# Staphylococcus aureus SAUSA300_0542 – Deoxynucleoside kinase family protein [A0A0H2XGW9]

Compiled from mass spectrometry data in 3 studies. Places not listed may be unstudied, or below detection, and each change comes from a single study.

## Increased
500 µM 2,2-dipyridyl (6 h) vs untreated [Staphylococcus aureus USA300 LAC wild-type cells grown in TSB]: 1.8× (n=3)
growth in milk vs growth on BHI [Staphylococcus aureus JE2 (MRSA) cultures grown on agar]: 1.7× (n=5)

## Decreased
cefazolin (16 µg/mL) vs untreated [Staphylococcus aureus USA300 JE2 cultures in BHI broth]: 15× (n=3)